**cmoB (tRNA U34 carboxymethyltransferase), Proteus mirabilis**

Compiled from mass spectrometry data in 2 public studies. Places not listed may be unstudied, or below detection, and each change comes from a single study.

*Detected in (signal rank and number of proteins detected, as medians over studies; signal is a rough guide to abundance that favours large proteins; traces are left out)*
cultured cells | rank 660 of 1700 (1 study)
biofilm (Proteus mirabilis with Enterococcus faecalis) | rank 2100 of 5000 (1 study)
biofilm (Proteus mirabilis with Escherichia coli) | rank 2200 of 5300 (1 study)
biofilm (Proteus mirabilis with Escherichia coli with Enterococcus faecalis) | rank 2300 of 5700 (1 study)